Maintenance of telomere capping protein 1 (NCU02899), Neurospora crassa

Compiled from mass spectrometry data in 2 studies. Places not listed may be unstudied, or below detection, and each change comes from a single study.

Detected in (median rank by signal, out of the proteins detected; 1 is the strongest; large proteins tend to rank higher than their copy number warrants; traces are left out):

  mycelium — rank 1600 of 3600 (1 study)
  conidia — rank 1800 of 3600 (1 study)
  cultured cells — rank 1800 of 3600 (1 study)